# mrpl3 (Large ribosomal subunit protein mL44), Neurospora crassa [Q7SA88]

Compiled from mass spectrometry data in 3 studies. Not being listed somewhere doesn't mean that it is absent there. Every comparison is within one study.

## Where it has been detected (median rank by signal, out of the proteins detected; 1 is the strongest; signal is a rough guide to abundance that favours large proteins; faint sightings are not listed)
conidia	rank 1100 of 3600 (1 study)
cultured cells	rank 1200 of 3200 (2 studies, 930 to 1400)
mycelium	rank 1400 of 3600 (1 study)